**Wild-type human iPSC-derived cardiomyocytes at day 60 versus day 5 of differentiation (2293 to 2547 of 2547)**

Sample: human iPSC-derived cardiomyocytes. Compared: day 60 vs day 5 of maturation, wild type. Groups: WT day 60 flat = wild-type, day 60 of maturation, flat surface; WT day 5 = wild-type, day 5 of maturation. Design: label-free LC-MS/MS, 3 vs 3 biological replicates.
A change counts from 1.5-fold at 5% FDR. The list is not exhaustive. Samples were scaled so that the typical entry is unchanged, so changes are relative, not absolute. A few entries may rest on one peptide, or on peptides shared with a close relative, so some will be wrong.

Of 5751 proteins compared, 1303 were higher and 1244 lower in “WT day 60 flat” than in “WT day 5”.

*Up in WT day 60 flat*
MRPS34 (Small ribosomal subunit protein mS34) [P82930]: 2.7-fold, 3/3 agree; ESD (S-formylglutathione hydrolase) [P10768]: 2.7-fold, 3/3 agree; ZYX (Zyxin) [Q15942]: 2.7-fold, 3/3 agree; MRI1 (Methylthioribose-1-phosphate isomerase) [Q9BV20]: 2.7-fold, 3/3 agree; UBA6 (Ubiquitin-like modifier-activating enzyme 6) [A0AVT1]: 2.7-fold, 3/3 agree; ARMC1 (Armadillo repeat-containing protein 1) [Q9NVT9]: 2.7-fold, 3/3 agree; RHOT2 (Mitochondrial Rho GTPase 2) [Q8IXI1]: 2.7-fold, 3/3 agree; GNAI2 (Guanine nucleotide-binding protein G(i) subunit alpha-2) [P04899]: 2.7-fold, 3/3 agree; HTRA2 (Serine protease HTRA2, mitochondrial) [O43464]: 2.7-fold, 3/3 agree; EXOC3 (Exocyst complex component 3) [O60645]: 2.6-fold, 3/3 agree; DNAJC6 (Auxilin) [O75061]: 2.6-fold, 3/3 agree; NT5C3B (7-methylguanosine phosphate-specific 5'-nucleotidase) [Q969T7]: 2.6-fold, 3/3 agree; DNA2 (DNA replication ATP-dependent helicase/nuclease DNA2) [P51530]: 2.6-fold, 3/3 agree.
KANK1 (KN motif and ankyrin repeat domain-containing protein 1) [Q14678]: 2.6-fold, 3/3 agree; AKTIP (AKT-interacting protein) [Q9H8T0]: 2.6-fold, 3/3 agree; B2M (Beta-2-microglobulin) [P61769]: 2.6-fold, 3/3 agree; MAPK14 (Mitogen-activated protein kinase 14) [B4E0K5]: 2.6-fold, 3/3 agree; STK33 (Serine/threonine-protein kinase 33) [Q9BYT3]: 2.6-fold, 3/3 agree; OCIAD1 (OCIA domain-containing protein 1) [Q9NX40]: 2.6-fold, 3/3 agree; ENO2 (Gamma-enolase) [P09104]: 2.6-fold, 3/3 agree; MRRF (Ribosome-recycling factor, mitochondrial) [Q96E11]: 2.6-fold, 3/3 agree; MAIP1 (m-AAA protease-interacting protein 1, mitochondrial) [Q8WWC4]: 2.6-fold, 3/3 agree; GSR (Glutathione reductase, mitochondrial) [P00390]: 2.6-fold, 3/3 agree; FOXRED1 (FAD-dependent oxidoreductase domain-containing protein 1) [Q96CU9]: 2.6-fold, 3/3 agree; FUCA1 (Tissue alpha-L-fucosidase) [P04066]: 2.6-fold, 3/3 agree; SLC44A2 (Choline transporter-like protein 2) [Q8IWA5]: 2.6-fold, 3/3 agree.
NUBP1 (Cytosolic Fe-S cluster assembly factor NUBP1) [P53384]: 2.6-fold, 3/3 agree; EXOC2 (Exocyst complex component 2) [Q96KP1]: 2.6-fold, 3/3 agree; KIF21A (Kinesin-like protein KIF21A) [Q7Z4S6]: 2.6-fold, 3/3 agree; AGL (Glycogen debranching enzyme) [P35573]: 2.6-fold, 3/3 agree; PHB1 (Prohibitin 1) [P35232]: 2.6-fold, 3/3 agree; MRPL45 (39S ribosomal protein L45, mitochondrial) [A0A087X2D5]: 2.6-fold, 3/3 agree; SCRN1 (Secernin-1) [Q12765]: 2.6-fold, 3/3 agree; FN3K (Fructosamine-3-kinase) [Q9H479]: 2.6-fold, 3/3 agree; MRPS33 (28S ribosomal protein S33, mitochondrial) [C9JBY7]: 2.5-fold, 3/3 agree; CPNE1 (Copine-1) [B0QZ18]: 2.5-fold, 3/3 agree; DSP (Desmoplakin) [P15924]: 2.5-fold, 3/3 agree; CHID1 (Chitinase domain-containing protein 1) [Q9BWS9]: 2.5-fold, 3/3 agree; LAMP2 (Lysosome-associated membrane glycoprotein 2) [P13473]: 2.5-fold, 3/3 agree.
FRYL (Protein furry homolog-like) [O94915]: 2.5-fold, 3/3 agree; MAVS (Mitochondrial antiviral-signaling protein) [Q7Z434]: 2.5-fold, 3/3 agree; MMUT (Methylmalonyl-CoA mutase, mitochondrial) [P22033]: 2.5-fold, 3/3 agree; MYOF (Myoferlin) [Q9NZM1]: 2.5-fold, 3/3 agree; KCTD21 (BTB/POZ domain-containing protein KCTD21) [Q4G0X4]: 2.5-fold, 3/3 agree; CPVL (Probable serine carboxypeptidase CPVL) [Q9H3G5]: 2.5-fold, 3/3 agree; VCPIP1 (Deubiquitinating protein VCPIP1) [Q96JH7]: 2.5-fold, 3/3 agree; ANXA4 (Annexin A4) [P09525]: 2.5-fold, 3/3 agree; IMMT (MICOS complex subunit MIC60) [B9A067]: 2.5-fold, 3/3 agree; PTCD3 (Small ribosomal subunit protein mS39) [Q96EY7]: 2.5-fold, 3/3 agree; LETM1 (Mitochondrial proton/calcium exchanger protein) [O95202]: 2.5-fold, 3/3 agree; ILVBL (2-hydroxyacyl-CoA lyase 2) [A1L0T0]: 2.5-fold, 3/3 agree; NIP7 (60S ribosome subunit biogenesis protein NIP7 homolog) [Q9Y221]: 2.5-fold, 3/3 agree.
SEPTIN8 (Septin-8) [Q92599]: 2.5-fold, 3/3 agree; ALDOA (Fructose-bisphosphate aldolase A) [P04075]: 2.5-fold, 3/3 agree; PRKAB1 (5'-AMP-activated protein kinase subunit beta-1) [Q9Y478]: 2.4-fold, 3/3 agree; PMPCA (Mitochondrial-processing peptidase subunit alpha) [Q10713]: 2.4-fold, 3/3 agree; PEA15 (Astrocytic phosphoprotein PEA-15) [Q15121]: 2.4-fold, 3/3 agree; TXN2 (Thioredoxin, mitochondrial) [Q99757]: 2.4-fold, 3/3 agree; AMPD2 (AMP deaminase 2) [Q01433]: 2.4-fold, 3/3 agree; PHB2 (Prohibitin-2) [Q99623]: 2.4-fold, 3/3 agree; EXOC8 (Exocyst complex component 8) [Q8IYI6]: 2.4-fold, 3/3 agree; PRXL2A (Peroxiredoxin-like 2A) [Q9BRX8]: 2.4-fold, 3/3 agree; SSH1 (Protein phosphatase Slingshot homolog 1) [Q8WYL5]: 2.4-fold, 3/3 agree; JUP (Junction plakoglobin) [P14923]: 2.4-fold, 3/3 agree; BCKDK (Branched-chain alpha-ketoacid dehydrogenase kinase) [O14874]: 2.4-fold, 3/3 agree.
PDXK (Pyridoxal kinase) [O00764]: 2.4-fold, 3/3 agree; AKAP13 (A-kinase anchor protein 13) [Q12802]: 2.4-fold, 3/3 agree; ALDH1B1 (Aldehyde dehydrogenase X, mitochondrial) [P30837]: 2.4-fold, 3/3 agree; PDPR (Pyruvate dehydrogenase phosphatase regulatory subunit, mitochondrial) [Q8NCN5]: 2.4-fold, 3/3 agree; DYNLRB1 (Dynein light chain roadblock-type 1) [B1AKR6]: 2.4-fold, 3/3 agree; COPS3 (COP9 signalosome complex subunit 3) [Q9UNS2]: 2.4-fold, 3/3 agree; ACTR1B (Beta-centractin) [P42025]: 2.4-fold, 3/3 agree; ASPH (Aspartyl/asparaginyl beta-hydroxylase) [Q12797]: 2.4-fold, 3/3 agree; PPP1R7 (Protein phosphatase 1 regulatory subunit 7) [H7C003]: 2.4-fold, 3/3 agree; ANXA7 (Annexin A7) [P20073]: 2.4-fold, 3/3 agree; PTRH1 (Probable peptidyl-tRNA hydrolase) [A0A096LP22]: 2.3-fold, 2/2 agree; LMAN2L (VIP36-like protein) [Q9H0V9]: 2.3-fold, 3/3 agree; SPTBN1 (Spectrin beta chain, non-erythrocytic 1) [Q01082]: 2.3-fold, 3/3 agree.
OPLAH (5-oxoprolinase) [O14841]: 2.3-fold, 3/3 agree; NDUFA3 (NADH dehydrogenase [ubiquinone] 1 alpha subcomplex subunit 3) [O95167]: 2.3-fold, 3/3 agree; COMT (Catechol O-methyltransferase) [P21964]: 2.3-fold, 3/3 agree; LIX1L (LIX1-like protein) [Q8IVB5]: 2.3-fold, 3/3 agree; ACOX1 (Peroxisomal acyl-coenzyme A oxidase 1) [Q15067]: 2.3-fold, 3/3 agree; EEFSEC (Selenocysteine-specific elongation factor) [P57772]: 2.3-fold, 3/3 agree; HEBP1 (Heme-binding protein 1) [Q9NRV9]: 2.3-fold, 3/3 agree; EZR (Ezrin) [P15311]: 2.3-fold, 3/3 agree; BAG2 (BAG family molecular chaperone regulator 2) [O95816]: 2.3-fold, 3/3 agree; TOMM70 (Mitochondrial import receptor subunit TOM70) [O94826]: 2.3-fold, 3/3 agree; GPX7 (Glutathione peroxidase 7) [Q96SL4]: 2.3-fold, 3/3 agree; OPA1 (Dynamin-like GTPase OPA1, mitochondrial) [O60313]: 2.3-fold, 3/3 agree; PRDX2 (Peroxiredoxin-2) [P32119]: 2.3-fold, 3/3 agree.
CYC1 (Cytochrome c1, heme protein, mitochondrial) [P08574]: 2.3-fold, 3/3 agree; BLVRA (Biliverdin reductase A) [P53004]: 2.3-fold, 3/3 agree; EXOC6B (Exocyst complex component 6B) [Q9Y2D4]: 2.3-fold, 3/3 agree; NAGK (N-acetyl-D-glucosamine kinase) [Q9UJ70]: 2.3-fold, 3/3 agree; SEC22B (Vesicle-trafficking protein SEC22b) [O75396]: 2.3-fold, 3/3 agree; AARS2 (Alanine--tRNA ligase, mitochondrial) [Q5JTZ9]: 2.3-fold, 3/3 agree; PTER (N-acetyltaurine hydrolase) [Q96BW5]: 2.3-fold, 3/3 agree; ACTR1A (Alpha-centractin) [P61163]: 2.3-fold, 3/3 agree; GMPS (GMP synthase [glutamine-hydrolyzing]) [P49915]: 2.3-fold, 3/3 agree; PPP1CB (Serine/threonine-protein phosphatase PP1-beta catalytic subunit) [P62140]: 2.2-fold, 3/3 agree; ARFGEF2 (Brefeldin A-inhibited guanine nucleotide-exchange protein 2) [Q9Y6D5]: 2.2-fold, 3/3 agree; PTGIS (Prostacyclin synthase) [Q16647]: 2.2-fold, 3/3 agree; LRSAM1 (E3 ubiquitin-protein ligase LRSAM1) [A0A6Q8PFL5]: 2.2-fold, 3/3 agree.
COMMD3 (COMM domain-containing protein 3) [H0Y4W0]: 2.2-fold, 3/3 agree; H6PD (GDH/6PGL endoplasmic bifunctional protein) [O95479]: 2.2-fold, 3/3 agree; SULT1A1 (Sulfotransferase 1A1) [P50225]: 2.2-fold, 3/3 agree; AKT1 (RAC-alpha serine/threonine-protein kinase) [P31749]: 2.2-fold, 3/3 agree; SYNE2 (Nesprin-2) [Q8WXH0]: 2.2-fold, 3/3 agree; MRPS2 (Small ribosomal subunit protein uS2m) [Q9Y399]: 2.2-fold, 3/3 agree; DNAJA3 (DnaJ homolog subfamily A member 3, mitochondrial) [Q96EY1]: 2.2-fold, 3/3 agree; NIT1 (Deaminated glutathione amidase) [Q86X76]: 2.2-fold, 3/3 agree; ALDH3A2 (Aldehyde dehydrogenase family 3 member A2) [P51648]: 2.2-fold, 3/3 agree; ABHD18 (Protein ABHD18) [D6RGX5]: 2.2-fold, 3/3 agree; BPHL (Serine hydrolase BPHL) [Q86WA6]: 2.2-fold, 3/3 agree; LANCL1 (Glutathione S-transferase LANCL1) [O43813]: 2.2-fold, 3/3 agree; MRPL50 (Large ribosomal subunit protein mL50) [Q8N5N7]: 2.2-fold, 3/3 agree.
GLUD2 (Glutamate dehydrogenase 2, mitochondrial) [P49448]: 2.2-fold, 3/3 agree; ALG9 (Alpha-1,2-mannosyltransferase ALG9) [Q9H6U8]: 2.2-fold, 3/3 agree; TIPRL (TIP41-like protein) [O75663]: 2.2-fold, 3/3 agree; THNSL1 (Threonine synthase-like 1) [Q8IYQ7]: 2.2-fold, 3/3 agree; NHLRC2 (NHL repeat-containing protein 2) [Q8NBF2]: 2.2-fold, 3/3 agree; MYL9 (Myosin regulatory light polypeptide 9) [P24844]: 2.2-fold, 3/3 agree; ROCK1 (Rho-associated protein kinase 1) [Q13464]: 2.2-fold, 3/3 agree; SGSH (N-sulphoglucosamine sulphohydrolase) [P51688]: 2.1-fold, 3/3 agree; HCCS (Holocytochrome c-type synthase) [P53701]: 2.1-fold, 3/3 agree; AIMP1 (Aminoacyl tRNA synthase complex-interacting multifunctional protein 1) [Q12904]: 2.1-fold, 3/3 agree; PRAF2 (PRA1 family protein 2) [O60831]: 2.1-fold, 3/3 agree; EEA1 (Early endosome antigen 1) [Q15075]: 2.1-fold, 3/3 agree; DCTN1 (Dynactin subunit 1) [E7EX90]: 2.1-fold, 3/3 agree.
ARL8B (ADP-ribosylation factor-like protein 8B) [Q9NVJ2]: 2.1-fold, 3/3 agree; RAB2A (Ras-related protein Rab-2A) [P61019]: 2.1-fold, 3/3 agree; PPCS (Phosphopantothenate--cysteine ligase) [Q9HAB8]: 2.1-fold, 3/3 agree; PROCR (Endothelial protein C receptor) [Q9UNN8]: 2.1-fold, 3/3 agree; MCAT (Malonyl-CoA-acyl carrier protein transacylase, mitochondrial) [Q8IVS2]: 2.1-fold, 3/3 agree; GFM2 (Ribosome-releasing factor 2, mitochondrial) [Q969S9]: 2.1-fold, 3/3 agree; SFXN1 (Sideroflexin-1) [Q9H9B4]: 2.1-fold, 3/3 agree; CASP3 (Caspase-3) [P42574]: 2.1-fold, 3/3 agree; USP47 (Ubiquitin carboxyl-terminal hydrolase 47) [Q96K76]: 2.1-fold, 3/3 agree; DAP3 (Small ribosomal subunit protein mS29) [P51398]: 2.1-fold, 3/3 agree; TACO1 (Translational activator of cytochrome c oxidase 1) [Q9BSH4]: 2.1-fold, 3/3 agree; ANXA2 (Annexin A2) [P07355]: 2.1-fold, 3/3 agree; SSBP1 (Single-stranded DNA-binding protein, mitochondrial) [Q04837]: 2.1-fold, 3/3 agree.
CALU (Calumenin) [O43852]: 2.1-fold, 3/3 agree; GADD45GIP1 (Large ribosomal subunit protein mL64) [Q8TAE8]: 2.1-fold, 3/3 agree; TMEM256-PLSCR3 (TMEM256-PLSCR3 readthrough (NMD candidate)) [K7ERE1]: 2.1-fold, 3/3 agree; DIS3L2 (DIS3-like exonuclease 2) [Q8IYB7]: 2.1-fold, 3/3 agree; STX12 (Syntaxin-12) [Q86Y82]: 2-fold, 3/3 agree; ALDH6A1 (Methylmalonate-semialdehyde/malonate-semialdehyde dehydrogenase [acylating], mitochondrial) [Q02252]: 2-fold, 3/3 agree; CRELD1 (Protein disulfide isomerase CRELD1) [Q96HD1]: 2-fold, 3/3 agree; EXOC1 (Exocyst complex component 1) [Q9NV70]: 2-fold, 3/3 agree; HSPE1-MOB4 (10 kDa heat shock protein, mitochondrial) [S4R3N1]: 2-fold, 3/3 agree; CUL2 (Cullin-2) [Q13617]: 2-fold, 3/3 agree; GNB1 (Guanine nucleotide-binding protein G(I)/G(S)/G(T) subunit beta-1) [P62873]: 2-fold, 3/3 agree; DCTN6 (Dynactin subunit 6) [O00399]: 2-fold, 3/3 agree; SDCBP (Syndecan binding protein (Syntenin), isoform CRA_a) [G5EA09]: 2-fold, 3/3 agree.
LAP3 (Cytosol aminopeptidase) [P28838]: 2-fold, 3/3 agree; UFL1 (E3 UFM1-protein ligase 1) [O94874]: 2-fold, 3/3 agree; PMPCB (Mitochondrial-processing peptidase subunit beta) [G3V0E4]: 2-fold, 3/3 agree; TDP2 (Tyrosyl-DNA phosphodiesterase 2) [O95551]: 2-fold, 3/3 agree; TP53I3 (Quinone oxidoreductase PIG3) [Q53FA7]: 2-fold, 3/3 agree; CD81 (Tetraspanin) [E9PRJ8]: 2-fold, 3/3 agree; WDR1 (WD repeat-containing protein 1) [O75083]: 1.9-fold, 3/3 agree; MRPS30 (Large ribosomal subunit protein mL65) [Q9NP92]: 1.9-fold, 3/3 agree; DYNC1I2 (Cytoplasmic dynein 1 intermediate chain 2) [Q13409]: 1.9-fold, 3/3 agree; DCTN3 (Dynactin subunit 3) [O75935]: 1.9-fold, 3/3 agree; ARPC5L (Actin-related protein 2/3 complex subunit 5-like protein) [Q9BPX5]: 1.8-fold, 3/3 agree; GLS (Glutaminase) [B8ZZA8]: 1.8-fold, 3/3 agree; STRN (Striatin) [O43815]: 1.8-fold, 3/3 agree.
RHOA (Transforming protein RhoA) [P61586]: 1.8-fold, 3/3 agree; HSPA9 (Stress-70 protein, mitochondrial) [P38646]: 1.8-fold, 3/3 agree; ALDH2 (Aldehyde dehydrogenase, mitochondrial) [P05091]: 1.8-fold, 3/3 agree; MACROH2A1 (Core histone macro-H2A.1) [O75367]: 1.8-fold, 3/3 agree; SNX3 (Sorting nexin-3) [O60493]: 1.8-fold, 3/3 agree; PPP1R12A (Protein phosphatase 1 regulatory subunit 12A) [O14974]: 1.7-fold, 3/3 agree; CRMP1 (Dihydropyrimidinase-related protein 1) [Q14194]: 1.7-fold, 3/3 agree; ADD3 (Gamma-adducin) [Q9UEY8]: 1.7-fold, 3/3 agree; SNX6 (Sorting nexin-6) [Q9UNH7]: 1.7-fold, 3/3 agree; HNRNPH2 (Heterogeneous nuclear ribonucleoprotein H2) [P55795]: 1.7-fold, 3/3 agree; GSTZ1 (Maleylacetoacetate isomerase) [G3V5T0]: 1.7-fold, 3/3 agree; AKAP12 (A-kinase anchor protein 12) [Q02952]: 1.7-fold, 3/3 agree; DNM2 (Dynamin-2) [P50570]: 1.7-fold, 3/3 agree.
ACADSB (Short/branched chain specific acyl-CoA dehydrogenase, mitochondrial) [P45954]: 1.7-fold, 3/3 agree; ERMP1 (Endoplasmic reticulum metallopeptidase 1) [Q7Z2K6]: 1.7-fold, 3/3 agree; ACTR3 (Actin-related protein 3) [P61158]: 1.7-fold, 3/3 agree; PRDX1 (Peroxiredoxin-1) [Q06830]: 1.7-fold, 3/3 agree; ALDH7A1 (Alpha-aminoadipic semialdehyde dehydrogenase) [A0A1B0GTG2]: 1.7-fold, 3/3 agree; FARP1 (FERM, ARHGEF and pleckstrin domain-containing protein 1) [Q9Y4F1]: 1.7-fold, 3/3 agree; AASS (Alpha-aminoadipic semialdehyde synthase, mitochondrial) [Q9UDR5]: 1.7-fold, 3/3 agree; ARPC4 (Actin-related protein 2/3 complex subunit 4) [P59998]: 1.7-fold, 3/3 agree; MRPL28 (Large ribosomal subunit protein bL28m) [Q13084]: 1.7-fold, 3/3 agree; AP2A2 (AP-2 complex subunit alpha-2) [O94973]: 1.6-fold, 3/3 agree.

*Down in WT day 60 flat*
SETD3 (Actin-histidine N-methyltransferase) [Q86TU7]: 1.9-fold, 3/3 agree; PFAS (Phosphoribosylformylglycinamidine synthase) [O15067]: 1.9-fold, 3/3 agree; SDSL (Serine dehydratase-like) [Q96GA7]: 1.9-fold, 3/3 agree; RPL4 (Large ribosomal subunit protein uL4) [P36578]: 1.9-fold, 3/3 agree; STAG2 (Cohesin subunit SA-2) [Q8N3U4]: 1.9-fold, 3/3 agree; NUP214 (Nuclear pore complex protein Nup214) [P35658]: 1.9-fold, 3/3 agree; NONO (Non-POU domain-containing octamer-binding protein) [A0A7I2V535]: 1.9-fold, 3/3 agree; ZNF207 (BUB3-interacting and GLEBS motif-containing protein ZNF207) [O43670]: 1.9-fold, 3/3 agree; FXR1 (Fragile X mental retardation syndrome-related protein 1) [B4DXZ6]: 1.9-fold, 3/3 agree; RPRD1B (Regulation of nuclear pre-mRNA domain-containing protein 1B) [Q9NQG5]: 1.9-fold, 3/3 agree; HDLBP (Vigilin) [Q00341]: 1.9-fold, 3/3 agree; NUP153 (Nuclear pore complex protein Nup153) [P49790]: 1.9-fold, 3/3 agree; SRP68 (Signal recognition particle subunit SRP68) [Q9UHB9]: 1.9-fold, 3/3 agree; DDX39B (Spliceosome RNA helicase DDX39B) [Q13838]: 1.9-fold, 3/3 agree; F8W031 (DUF3456 domain-containing protein): 1.9-fold, 3/3 agree.
PRPF19 (Pre-mRNA-processing factor 19) [Q9UMS4]: 1.9-fold, 3/3 agree; XPO1 (Exportin-1) [O14980]: 1.9-fold, 3/3 agree; NUP62 (Nuclear pore glycoprotein p62) [P37198]: 1.8-fold, 3/3 agree; TUBB2A (Tubulin beta-2A chain) [Q13885]: 1.8-fold, 3/3 agree; KRT18 (Keratin, type I cytoskeletal 18) [P05783]: 1.8-fold, 3/3 agree; KDM3B (Lysine-specific demethylase 3B) [Q7LBC6]: 1.8-fold, 3/3 agree; MATR3 (Matrin-3) [A8MXP9]: 1.8-fold, 3/3 agree; RPL17 (60S ribosomal protein L17) [J3KRX5]: 1.8-fold, 3/3 agree; RPS5 (40S ribosomal protein S5) [M0R0F0]: 1.8-fold, 3/3 agree; EPHX1 (Epoxide hydrolase 1) [P07099]: 1.8-fold, 3/3 agree; HTATSF1 (17S U2 SnRNP complex component HTATSF1) [O43719]: 1.8-fold, 3/3 agree; DNAJA1 (DnaJ homolog subfamily A member 1) [P31689]: 1.8-fold, 3/3 agree; PRPF8 (Pre-mRNA-processing-splicing factor 8) [Q6P2Q9]: 1.8-fold, 3/3 agree; CWC22 (Pre-mRNA-splicing factor CWC22 homolog) [B7WP74]: 1.8-fold, 3/3 agree; GLG1 (Golgi apparatus protein 1) [Q92896]: 1.8-fold, 3/3 agree.
SPART (Spartin) [Q8N0X7]: 1.8-fold, 3/3 agree; GANAB (Neutral alpha-glucosidase AB) [Q14697]: 1.8-fold, 3/3 agree; PRPF31 (U4/U6 small nuclear ribonucleoprotein Prp31) [Q8WWY3]: 1.8-fold, 3/3 agree; APRT (Adenine phosphoribosyltransferase) [P07741]: 1.8-fold, 3/3 agree; EIF3B (Eukaryotic translation initiation factor 3 subunit B) [P55884]: 1.8-fold, 3/3 agree; VPS4B (Vacuolar protein sorting-associated protein 4B) [O75351]: 1.8-fold, 3/3 agree; PUF60 (60 kDa poly(U)-binding-splicing factor) [A0A0J9YYL3]: 1.8-fold, 3/3 agree; FKBP8 (Peptidylprolyl isomerase) [M0R2K9]: 1.7-fold, 3/3 agree; PEPD (Xaa-Pro dipeptidase) [A0A494C165]: 1.7-fold, 3/3 agree; RPS3A (40S ribosomal protein S3a) [D6RG13]: 1.7-fold, 3/3 agree; ETF1 (Eukaryotic peptide chain release factor subunit 1) [B7Z7P8]: 1.7-fold, 3/3 agree; VPS29 (Vacuolar protein sorting-associated protein 29) [F8VXU5]: 1.7-fold, 3/3 agree; EIF3D (Eukaryotic translation initiation factor 3 subunit D) [O15371]: 1.7-fold, 3/3 agree; PDS5B (Sister chromatid cohesion protein PDS5 homolog B) [Q9NTI5]: 1.7-fold, 3/3 agree; PDIA3 (Protein disulfide-isomerase A3) [P30101]: 1.7-fold, 3/3 agree.
DDX1 (ATP-dependent RNA helicase DDX1) [A0A7I2V4F0]: 1.7-fold, 3/3 agree; CUL1 (Cullin-1) [Q13616]: 1.7-fold, 3/3 agree; GGH (Gamma-glutamyl hydrolase) [Q92820]: 1.7-fold, 3/3 agree; DDX6 (Probable ATP-dependent RNA helicase DDX6) [P26196]: 1.7-fold, 3/3 agree; PDIA6 (Protein disulfide-isomerase A6) [Q15084]: 1.7-fold, 3/3 agree; PPIE (Peptidyl-prolyl cis-trans isomerase E) [Q9UNP9]: 1.7-fold, 3/3 agree; SART3 (Spliceosome associated factor 3, U4/U6 recycling protein) [Q15020]: 1.7-fold, 3/3 agree; RPS2 (Small ribosomal subunit protein uS5) [P15880]: 1.7-fold, 3/3 agree; RPS11 (Small ribosomal subunit protein uS17) [P62280]: 1.6-fold, 3/3 agree; HNRNPA3 (Heterogeneous nuclear ribonucleoprotein A3) [P51991]: 1.6-fold, 3/3 agree; WDR3 (WD repeat-containing protein 3) [Q9UNX4]: 1.6-fold, 3/3 agree; RPL8 (Large ribosomal subunit protein uL2) [P62917]: 1.6-fold, 3/3 agree; DHX9 (ATP-dependent RNA helicase A) [Q08211]: 1.6-fold, 3/3 agree; EIF3CL (Eukaryotic translation initiation factor 3 subunit C-like protein) [B5ME19]: 1.6-fold, 3/3 agree; EEF2 (Elongation factor 2) [P13639]: 1.6-fold, 3/3 agree.
EEF1A1 (Elongation factor 1-alpha) [A0A087WVQ9]: 1.6-fold, 3/3 agree; RBBP7 (Histone-binding protein RBBP7) [Q16576]: 1.5-fold, 3/3 agree; UGGT1 (UDP-glucose:glycoprotein glucosyltransferase 1) [Q9NYU2]: 1.5-fold, 3/3 agree.